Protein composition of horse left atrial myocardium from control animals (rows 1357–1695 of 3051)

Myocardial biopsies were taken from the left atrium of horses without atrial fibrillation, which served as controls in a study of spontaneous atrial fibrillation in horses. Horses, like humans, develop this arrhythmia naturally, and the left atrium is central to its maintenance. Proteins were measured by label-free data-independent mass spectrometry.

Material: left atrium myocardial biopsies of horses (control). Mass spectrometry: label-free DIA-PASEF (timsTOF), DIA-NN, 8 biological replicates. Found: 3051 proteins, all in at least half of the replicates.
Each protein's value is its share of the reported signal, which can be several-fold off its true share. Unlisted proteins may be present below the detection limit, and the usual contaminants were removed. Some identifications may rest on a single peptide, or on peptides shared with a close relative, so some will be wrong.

gene	protein	amount (ppm)
RABGGTB	Rab geranylgeranyltransferase subunit beta	64
RTRAF	RNA transcription, translation and transport factor	64
FERMT2	Isoform of A0A9L0S7S8, FERM domain containing kindlin 2	64
LHPP	Isoform of A0A9L0RV85, Phospholysine phosphohistidine inorganic pyrophosphate phosphatase	64
CROCC	Ciliary rootlet coiled-coil, rootletin	64
A0A3Q2HN80	BolA family member 2	64
A0A5F5PFM7	Isoform of A0A5F5PTR6, Ig-like domain-containing protein	64
HSD17B4	Isoform of A0A3Q2L8I3, Hydroxysteroid 17-beta dehydrogenase 4	64
MPC1	Mitochondrial pyruvate carrier	63
A0A9L0QWQ1	RNA-directed DNA polymerase	63
EHD4	Isoform of A0A9L0RW84, EH domain containing 4	63
PPL	Isoform of F7DK11, Periplakin	63
LOC100060547	Isoform of F7BRM1, Microtubule associated protein 1 light chain 3 beta	63
ABI3BP	Isoform of A0A3Q2KRV3, ABI family member 3 binding protein	63
DDX39B	RNA helicase	63
CA4	Carbonic anhydrase 4	62
UBXN1	UBX domain protein 1	62
GLS	Glutaminase	62
RTCA	Isoform of F7BTC6, RNA 3'-terminal phosphate cyclase	62
CARNS1	Isoform of A0A5F5PTY9, Carnosine synthase 1	62
FBLN1	Fibulin-1	62
RRAS	RAS related	62
RPS6	40S ribosomal protein S6	62
ACOX1	Acyl-coenzyme A oxidase	62
LRP1	Isoform of F6PMY4, LDL receptor related protein 1	62
PPIL1	Isoform of F6ZB40, Peptidylprolyl isomerase like 1	62
EQMCE1	Isoform of A0A3Q2GX72, MHC class I antigen 3.7	62
CAP1	Cyclase associated actin cytoskeleton regulatory protein 1	61
L2HGDH	L-2-hydroxyglutarate dehydrogenase	61
FGGY	Isoform of A0A3Q2KXN6, FGGY carbohydrate kinase domain containing	61
DOC2G	Isoform of A0A5F5PQI1, Double C2 domain gamma	61
CCT3	Isoform of F6V3D5, Chaperonin containing TCP1 subunit 3	61
TRAP1	Isoform of A0A9L0RFV7, TNF receptor associated protein 1	61
SNRNP70	U1 small nuclear ribonucleoprotein 70 kDa	61
TANGO2	Isoform of H9GZU4, Transport and golgi organization 2 homolog	61
FUS	Isoform of A0A9L0SJ29, FUS RNA binding protein	61
MTCH2	Isoform of A0A9L0SNN1, Mitochondrial carrier 2	60
RAB3GAP2	Isoform of F7DAH6, RAB3 GTPase activating non-catalytic protein subunit 2	60
TSPO	Isoform of F6YYU3, Translocator protein	60
TH	Tyrosine 3-monooxygenase	60
TSNAX	Translin associated factor X	60
VAT1L	Vesicle amine transport 1 like	60
MTO1	Mitochondrial tRNA translation optimization 1	60
COL1A2	Isoform of F6RTI8, Collagen type I alpha 2 chain	60
CAPZB	Isoform of A0A5F5PR53, Capping actin protein of muscle Z-line subunit beta	60
FARS2	Isoform of A0A3Q2HSL9, phenylalanine--tRNA ligase	60
UBE2V1	Ubiquitin conjugating enzyme E2 V1	60
TCP1	T-complex protein 1 subunit alpha	59
TUBB2B	Tubulin beta chain	59
SERPINA7	Serpin family A member 7	59
CPPED1	Isoform of A0A9L0STP2, Calcineurin like phosphoesterase domain containing 1	59
NEBL	Nebulette	59
TRMT11	tRNA (guanine(10)-N2)-methyltransferase homolog	59
BICC1	Isoform of A0A9L0S1V8, BicC family RNA binding protein 1	59
PHKB	Isoform of F7CHY6, Phosphorylase b kinase regulatory subunit	59
NUP85	Isoform of A0A9L0R940, Nuclear pore complex protein Nup85	59
NT5C2	Isoform of A0A3Q2HJ75, 5'-nucleotidase, cytosolic II	59
MAOB	Isoform of A0A9L0SYZ1, Amine oxidase	59
EXPH5	Isoform of A0A9L0RX93, Exophilin 5	58
TUBB6	Tubulin beta chain	58
EPB41L2	Isoform of A0A3Q2LMX0, Erythrocyte membrane protein band 4.1 like 2	58
CLTB	Isoform of F6YRX7, Clathrin light chain	58
LCMT1	Leucine carboxyl methyltransferase 1	58
LIMS1	Isoform of A0A9L0S8S1, LIM and senescent cell antigen-like-containing domain protein	58
IDO1	Isoform of F6WI76, Indoleamine 2,3-dioxygenase 1	58
PPT1	Palmitoyl-protein thioesterase 1	58
YWHAB	Tyrosine 3-monooxygenase/tryptophan 5-monooxygenase activation protein beta	58
NPLOC4	Isoform of A0A9L0T901, NPL4 homolog, ubiquitin recognition factor	58
ABCE1	Isoform of A0A3Q2I445, ATP binding cassette subfamily E member 1	58
ANXA11	Isoform of A0A9L0SHJ3, Annexin A11	58
SCPEP1	Isoform of F7ACF3, Carboxypeptidase	58
HRC	Isoform of A0A9L0SB29, Histidine rich calcium binding protein	58
A0A3Q2H306	Ig-like domain-containing protein	58
GALM	Isoform of A0A9L0SBB2, Galactose mutarotase	58
TK2	Isoform of F7DIC6, Thymidine kinase 2	57
MAPK14	Mitogen-activated protein kinase 14	57
PLXDC2	Isoform of F6QFQ3, Plexin domain containing 2	57
TNS1	Isoform of A0A3Q2H7S4, Tensin 1	57
PPIH	Isoform of F6YTQ2, Peptidyl-prolyl cis-trans isomerase	57
PSME4	Proteasome activator subunit 4	57
LSM2	U6 snRNA-associated Sm-like protein LSm2	57
BBOX1	gamma-butyrobetaine dioxygenase	57
LOC100067589	N-acetyllactosaminide alpha-1,3-galactosyltransferase	57
WDR73	Isoform of F6T4D2, WD repeat domain 73	57
SKIC8	Isoform of A0A9L0T8K6, SKI8 subunit of superkiller complex	57
PROC	Isoform of A0A5F5PZL5, Protein C, inactivator of coagulation factors Va and VIIIa	57
F6Y457	Glyceraldehyde-3-phosphate dehydrogenase	57
PHKG1	Phosphorylase kinase catalytic subunit gamma 1	57
PTGR3	Prostaglandin reductase 3	57
AIMP1	Isoform of A0A9L0SAW2, Aminoacyl tRNA synthetase complex interacting multifunctional protein 1	56
C5	Complement C5	56
RAB7A	Isoform of A0A9L0SM62, RAB7A, member RAS onco family	56
EPDR1	Isoform of F6QBJ2, Ependymin related 1	56
CALD1	Isoform of A0A3Q2I686, Caldesmon 1	56
GSS	Glutathione synthetase	56
EIF2S1	Eukaryotic translation initiation factor 2 subunit alpha	56
A0A9L0S2L4	AHNAK nucleoprotein 2	56
LYZ	Lysozyme	56
RFTN1	Raftlin, lipid raft linker 1	56
RPL6	Isoform of A0A9L0TLM5, Ribosomal protein L6	56
SAMM50	Isoform of F6WBL7, SAMM50 sorting and assembly machinery component	56
CDC37	Isoform of A0A9L0S7L3, Hsp90 co-chaperone Cdc37	56
FLOT2	Isoform of A0A9L0S2N0, Flotillin	56
RAP1B	RAP1B, member of RAS onco family	56
NAA10	Isoform of F6VM75, N-terminal amino-acid N(alpha)-acetyltransferase NatA	56
ILK	Isoform of A0A9L0S9G4, Integrin-linked protein kinase	56
RPS23	Ribosomal protein S23	55
LOC100055297	trypsin	55
VPS26B	Isoform of F6USC4, VPS26 retromer complex component B	55
RBX1	Isoform of A0A9L0TDI3, Ring-box 1	55
MRPL13	Mitochondrial ribosomal protein L13	55
DNAJA2	DnaJ heat shock protein family (Hsp40) member A2	55
HEBP1	Heme binding protein 1	55
AP2B1	Isoform of A0A3Q2LQ45, AP complex subunit beta	55
MAOA	Amine oxidase [flavin-containing] A	55
POLDIP2	DNA polymerase delta interacting protein 2	55
GALT	Isoform of A0A9L0SEX3, Galactose-1-phosphate uridylyltransferase	55
FN1	Fibronectin	55
HOMER1	Isoform of F7AFV9, Homer scaffold protein 1	55
F13A1	Coagulation factor XIII A chain	55
RPL22	Ribosomal protein L22	55
MSI2	Isoform of A0A3Q2HJP7, Musashi RNA binding protein 2	55
PSMD14	Isoform of A0A9L0TV28, Proteasome 26S subunit, non-ATPase 14	54
NTAQ1	Protein N-terminal glutamine amidohydrolase	54
SRSF6	Serine and arginine rich splicing factor 6	54
PIR	Isoform of A0A3Q2IDW2, Pirin	54
MAN2A2	Isoform of A0A9L0T8V4, Alpha-mannosidase	54
PHYKPL	Isoform of F6ZIT3, 5-phosphohydroxy-L-lysine phospho-lyase	54
RBBP7	Isoform of F7BX37, RB binding protein 7, chromatin remodeling factor	54
A0A3Q2HPM0	Uncharacterized protein	54
SEC14L2	Isoform of F7DIB3, SEC14 like lipid binding 2	54
CTSA	Isoform of F6QJ78, Carboxypeptidase	54
LOC100053468	glutathione transferase	54
COASY	Coenzyme A synthase	54
CHMP1A	Charged multivesicular body protein 1A	54
BAG6	BAG cochaperone 6	54
SCP2	Sterol carrier protein 2	54
MCAT	Malonyl-CoA-acyl carrier protein transacylase	54
SBDS	Ribosome maturation protein SBDS	54
YARS1	Isoform of F6S9J8, Tyrosyl-tRNA synthetase 1	53
CD93	Isoform of F6TH29, CD93 molecule	53
IARS1	isoleucine--tRNA ligase	53
SHMT1	Isoform of A0A9L0TGS9, Serine hydroxymethyltransferase	53
LXN	Isoform of A0A9L0SZA4, Uncharacterized protein	53
PTPA	Serine/threonine-protein phosphatase 2A activator	53
VBP1	Prefoldin subunit 3	53
CCT4	Isoform of F6Z6Q7, T-complex protein 1 subunit delta	53
LOC100051370	Myosin light chain 12B	53
ATP1A2	Isoform of A0A3Q2KVK7, Sodium/potassium-transporting ATPase subunit alpha	53
PDK2	Protein-serine/threonine kinase	53
EIF3F	Eukaryotic translation initiation factor 3 subunit F	53
MCAM	Isoform of F6QTC2, Melanoma cell adhesion molecule	52
COPS3	Isoform of F6U5X2, COP9 signalosome subunit 3	52
KRAS	Isoform of A0A5F5Q049, KRAS proto-onco, GTPase	52
IGFALS	Insulin like growth factor binding protein acid labile subunit	52
D2HGDH	Isoform of A0A3Q2HMV1, D-2-hydroxyglutarate dehydrogenase	52
PDE1C	Isoform of A0A5F5PGC1, Phosphodiesterase	52
NAMPT	Nicotinamide phosphoribosyltransferase	52
PPM1B	protein-serine/threonine phosphatase	52
GLNB2	Globin B2	52
MT-ND3	NADH-ubiquinone oxidoreductase chain 3	52
C11orf68	Isoform of A0A9L0RVH5, Chromosome 11 open reading frame 68	52
C1QB	Isoform of F7BUV8, Complement C1q B chain	52
HDGFL3	Isoform of A0A9L0SNS3, HDGF like 3	51
ATP6V1B2	Vacuolar proton pump subunit B	51
TAX1BP3	Tax1-binding protein 3	51
FUOM	Fucose mutarotase	51
C8A	Complement C8 alpha chain	51
RPS25	Ribosomal protein S25	51
PCBP1	Isoform of A0A9L0SKS1, Poly(rC) binding protein 1	51
LOC102151058	C2H2-type domain-containing protein	51
MRPL23	Uncharacterized protein	51
APEX1	Apurinic/apyrimidinic endodeoxyribonuclease 1	50
NAPRT	Nicotinate phosphoribosyltransferase	50
CTTN	Isoform of F6WKM3, Cortactin	50
LSM8	U6 snRNA-associated Sm-like protein LSm8	50
MARCKS	Isoform of A0A3Q2I5K2, Myristoylated alanine rich protein kinase C substrate	50
CDKN2C	Cyclin dependent kinase inhibitor 2C	50
TIMM8B	Mitochondrial import inner membrane translocase subunit	50
LRRC20	Isoform of A0A9L0TG65, Leucine rich repeat containing 20	50
EPB41	Isoform of F6UPJ3, Protein 4.1	50
MAPKAPK3	MAPK activated protein kinase 3	50
ERO1A	Isoform of A0A9L0SI63, Endoplasmic reticulum oxidoreductase 1 alpha	50
BOLA1	BolA family member 1	50
KCTD12	Potassium channel tetramerization domain containing 12	50
TLN2	Isoform of F6YFZ7, Talin 2	50
P02801	Metallothionein-1B	50
PABPC1	Isoform of A0A3Q2HKM4, Poly(A) binding protein cytoplasmic 1	50
THA1	Threonine aldolase 1	50
RAB3A	RAB3A, member RAS onco family	50
UBL5	Ubiquitin-like protein 5	50
SELENOO	Selenoprotein O	50
SLC25A24	Solute carrier family 25 member 24	50
HMOX2	heme oxygenase (biliverdin-producing)	50
QNG1	Queuosine 5'-phosphate N-glycosylase/hydrolase	50
PPAT	Isoform of A0A9L0RS18, Amidophosphoribosyltransferase	50
QARS1	glutamine--tRNA ligase	49
ABLIM1	Isoform of A0A5F5PZR4, Actin binding LIM protein 1	49
MTARC2	Mitochondrial amidoxime reducing component 2	49
ZFAT	Zinc finger and AT-hook domain containing	49
LYPLA2	Isoform of A0A9L0TQK4, Lysophospholipase 2	49
C4BPA	Complement component 4 binding protein alpha	49
F12	Coagulation factor XII	49
PDK3	Pyruvate dehydrogenase kinase 3	49
GET3	Guided entry of tail-anchored proteins factor 3, ATPase	49
CAPRIN1	Isoform of A0A5F5PSJ5, Cell cycle associated protein 1	49
MT-ND4	NADH-ubiquinone oxidoreductase chain 4	49
GFPT1	Isoform of A0A9L0SRQ5, glutamine--fructose-6-phosphate transaminase (isomerizing)	49
ABHD16A	Abhydrolase domain containing 16A, phospholipase	49
SNRPD3	Small nuclear ribonucleoprotein D3 polypeptide	49
ENPP1	Ectonucleotide pyrophosphatase/phosphodiesterase 1	49
PITPNB	Isoform of F6QUJ0, Phosphatidylinositol transfer protein beta	49
MANF	Isoform of F6U999, Mesencephalic astrocyte derived neurotrophic factor	48
A0A9L0RAX0	Uncharacterized protein	48
ACAA1	Acetyl-CoA acyltransferase 1	48
CD109	Isoform of A0A3Q2H3X2, CD109 molecule	48
GLA	Isoform of A0A9L0SJG7, Galactosidase alpha	48
LOC100630758	Isoform of A0A9L0S3W6, Cytochrome c oxidase subunit 7B	48
MVK	Isoform of A0A5F5PNU8, Mevalonate kinase	48
LARS2	Isoform of A0A3Q2I0Z6, leucine--tRNA ligase	48
PDE3A	Phosphodiesterase	48
PSMB8	Proteasome subunit beta	48
YJU2B	Isoform of F6S9V0, Methylthioribose-1-phosphate isomerase	48
SGCB	Sarcoglycan beta	48
NQO2	N-ribosyldihydronicotinamide:quinone reductase 2	48
SUGT1	Isoform of A0A9L0S3F5, SGT1 homolog, MIS12 kinetochore complex assembly cochaperone	48
MIPEP	Isoform of A0A9L0TCU3, Mitochondrial intermediate peptidase	48
SLC25A10	Solute carrier family 25 member 10	48
MAGOH	Mago homolog, exon junction complex subunit	48
ADAL	Adenosine deaminase like	48
CORO1A	Isoform of A0A9L0R8Q7, Coronin	48
DAZAP1	Isoform of F6VE09, DAZ associated protein 1	48
HNRNPL	Heteroous nuclear ribonucleoprotein L	48
MYOZ2	Myozenin 2	48
SSBP1	Isoform of A0A9L0T9B7, Single-stranded DNA-binding protein	47
APOE	Apolipoprotein E	47
MRPL39	Isoform of A0A9L0RZG3, Mitochondrial ribosomal protein L39	47
AGO2	Isoform of A0A9L0REA8, Protein argonaute-2	47
PDXK	Pyridoxal kinase	47
GMPPB	mannose-1-phosphate guanylyltransferase	47
PODN	Isoform of A0A9L0TSA6, Podocan	47
SPON1	Isoform of F6TRQ6, Spondin 1	47
PRSS23	Serine protease 23	47
SERPINF1	Serpin family F member 1	47
COL18A1	Collagen type XVIII alpha 1 chain	47
GATB	Isoform of F6SQG2, Glutamyl-tRNA(Gln) amidotransferase subunit B, mitochondrial	47
MLEC	Malectin	47
CMYA5	Cardiomyopathy associated 5	47
DARS2	Isoform of F6STJ2, Aspartyl-tRNA synthetase 2, mitochondrial	47
MGAM	Isoform of A0A3Q2LDB5, Maltase-glucoamylase	47
PIN4	Isoform of A0A9L0SJK0, Peptidyl-prolyl cis-trans isomerase	46
ECHDC1	Ethylmalonyl-CoA decarboxylase 1	46
ACOT7	Isoform of A0A9L0SR28, Acyl-CoA thioesterase 7	46
A0A5F5PTR6	Ig-like domain-containing protein	46
TSC22D2	TSC22 domain family member 2	46
GATC	Glutamyl-tRNA(Gln) amidotransferase subunit C, mitochondrial	46
MRPL19	Large ribosomal subunit protein bL19m	46
S100A9	Uncharacterized protein	46
PAM	Isoform of A0A5F5PQU7, Peptidylglycine alpha-amidating monooxygenase	46
VNN1	Isoform of F6Z129, Vanin 1	46
CARS1	cysteine--tRNA ligase	46
CEP104	Isoform of F6XK23, Centrosomal protein 104	46
SERBP1	Isoform of A0A9L0T4W1, SERPINE1 mRNA binding protein 1	46
DCAF8	Isoform of F6T4G5, DDB1 and CUL4 associated factor 8	46
BPNT1	Isoform of F6UIC2, 3'(2'), 5'-bisphosphate nucleotidase 1	46
GALE	UDP-glucose 4-epimerase	46
SEPTIN6	Septin	46
A0A9L0RTY1	Uncharacterized protein	46
KTN1	Isoform of F6X680, Kinectin 1	46
EEF1E1	Isoform of A0A9L0RG11, Eukaryotic translation elongation factor 1 epsilon 1	45
PDLIM3	PDZ and LIM domain 3	45
APP	Isoform of A0A3Q2IKB0, Amyloid-beta A4 protein	45
MT-CYB	Cytochrome b	45
TMED7	Isoform of A0A9L0T9N2, Transmembrane p24 trafficking protein 7	45
PRDM5	Isoform of A0A9L0S215, Zinc finger protein	45
NDRG4	Isoform of A0A9L0T850, NDRG family member 4	45
TMOD1	Isoform of A0A9L0T5M2, Tropomodulin 1	45
COA3	Uncharacterized protein	45
PDXP	Pyridoxal phosphatase	45
MIEN1	Migration and invasion enhancer 1	45
FAM136A	Protein FAM136A	45
AMDHD2	Amidohydrolase domain containing 2	45
RPRD1B	Isoform of A0A9L0TIH5, Regulation of nuclear pre-mRNA domain-containing protein	45
LAMP2	Isoform of A0A3Q2GWY0, Lysosomal associated membrane protein 2	44
MAPK3	Isoform of F7C0M6, Mitogen-activated protein kinase	44
HNRNPH2	Heteroous nuclear ribonucleoprotein H2	44
DBNL	Drebrin like	44
PGK2	Phosphoglycerate kinase 2	44
VPS25	Vacuolar protein-sorting-associated protein 25	44
UBA6	Isoform of F6SA09, Ubiquitin like modifier activating enzyme 6	44
EIF2S3B	protein-synthesizing GTPase	44
RPL14	Large ribosomal subunit protein eL14	44
DIS3L2	DIS3-like exonuclease 2	44
LANCL2	Isoform of A0A9L0TLG7, LanC like glutathione S-transferase 2	44
ALDH16A1	Isoform of A0A9L0TI87, Aldehyde dehydrogenase 16 family member A1	44
AGRN	Isoform of A0A3Q2I311, Agrin	44
GAMT	Isoform of A0A9L0TBM9, Guanidinoacetate N-methyltransferase	44
CLIC5	Isoform of A0A3Q2I8W6, Chloride intracellular channel protein	44
EPHX1	Isoform of A0A9L0TSG4, Epoxide hydrolase 1	44
COA7	Isoform of A0A9L0TSI8, Cytochrome c oxidase assembly factor 7	44
SMPDL3B	Isoform of A0A9L0T0B4, Sphingomyelin phosphodiesterase acid like 3B	44
UBE2B	Ubiquitin conjugating enzyme E2 B	44
DYNC1LI1	Dynein light intermediate chain	44
GPX4	Isoform of A0A9L0SC65, Glutathione peroxidase	44
DPP7	Dipeptidyl peptidase 7	44
MYLK	Myosin light chain kinase, smooth muscle	44
TRAF2	TNF receptor associated factor 2	44
PKD1L3	Polycystin 1 like 3, transient receptor potential channel interacting	43
COPS6	Isoform of A0A9L0QZ48, COP9 signalosome complex subunit 6	43
RNF114	Ring finger protein 114	43
CUL1	Cullin 1	43
FHIT	Isoform of A0A9L0STL1, Bis(5'-adenosyl)-triphosphatase	43
LOC100050034	Lipocalin/cytosolic fatty-acid binding domain-containing protein	43
PPP2CA	Protein phosphatase 2 catalytic subunit alpha	43
CMC1	Isoform of A0A9L0R1E3, COX assembly mitochondrial protein	43
PLBD1	Phospholipase B domain containing 1	43
UNC45B	Isoform of F7AY21, Unc-45 myosin chaperone B	43
CIAO3	Cytosolic iron-sulfur assembly component 3	43
PLD3	Phospholipase D family member 3	43
PPM1A	Isoform of F6XBL5, protein-serine/threonine phosphatase	43
PPIL3	Isoform of F7D8B0, Peptidyl-prolyl cis-trans isomerase-like-like protein	43
ACSS2	Isoform of A0A9L0SS95, propionate--CoA ligase	43
TRA2B	Transformer 2 beta homolog	43
COQ10B	Coenzyme Q10B	43
LOC100070591	NADP-dependent oxidoreductase domain-containing protein	43
A0A3Q2I2H1	Ig-like domain-containing protein	43
TRIM47	Isoform of F6YJP4, Tripartite motif containing 47	43
SERPINH1	Isoform of F6PWV8, Serpin family H member 1	43
DYNC1I1	Isoform of F7C647, Dynein cytoplasmic 1 intermediate chain 1	43
EFCAB11	Isoform of A0A9L0TA53, EF-hand calcium binding domain 11	42
HS1BP3	Isoform of F6Q1Z1, HCLS1 binding protein 3	42
EIF5	Eukaryotic translation initiation factor 5	42
MVP	Isoform of F6Q698, Major vault protein	42
MYG1	Isoform of A0A3Q2HYW2, MYG1 exonuclease	42
MAN2C1	alpha-mannosidase	42
EIF1B	Eukaryotic translation initiation factor 1B	42
TARS1	Threonyl-tRNA synthetase 1	42
DMAC2L	Distal membrane arm assembly component 2 like	42
ELAVL1	ELAV like RNA binding protein 1	42